== isdC (Iron-regulated surface determinant protein C) in Staphylococcus aureus ==

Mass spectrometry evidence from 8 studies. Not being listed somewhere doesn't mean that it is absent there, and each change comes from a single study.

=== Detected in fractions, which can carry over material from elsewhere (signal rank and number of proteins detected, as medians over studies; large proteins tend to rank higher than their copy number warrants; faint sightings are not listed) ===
• cultured cells, culture medium	#180 of 950 (2 studies, 66 to 290)

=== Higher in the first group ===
• culture supernatant of Staphylococcus aureus NCTC 8325 cells; sorafenib (1.5 µM) vs DMSO: 10× (n=4)
• secreted proteins (TCA-precipitated culture supernatant) of Staphylococcus aureus USA300 LAC grown in TSB for 5 h; xdrA mutant vs wild type, mid-exponential phase (5 h): 2.5× (n=3)
• Staphylococcus aureus USA300 LAC wild-type cells grown in TSB; 500 µM 2,2-dipyridyl (6 h) vs untreated: 52× (n=3)
• Staphylococcus aureus USA300 Lac (JE2) cells; 6 µM L15 (5 h) vs DMSO: 3.6× (n=4)
• secreted proteins from Staphylococcus aureus USA300 LAC cultures grown in TSB; 6 h vs 3 h of growth: 1.8× (n=4)
• Staphylococcus aureus JE2 (MRSA) cultures grown on agar; growth on bovine serum vs growth on BHI: quantified only in Serum (n=5)

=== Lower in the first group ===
• ciprofloxacin-resistant Staphylococcus aureus (strain NCTC 8325 background); A549 cell infection environment vs TSB medium: 2× (n=3)
• ciprofloxacin-sensitive Staphylococcus aureus (strain NCTC 8325 background); A549 cell infection environment vs TSB medium: 1.8× (n=3)
• secreted proteins from Staphylococcus aureus USA300 LAC cultures grown in TSB; 16 h vs 3 h of growth: 1.7× (n=4)
• Staphylococcus aureus JE2 (MRSA) cultures grown on agar; growth in milk vs growth on bovine serum: quantified only in Serum (n=5)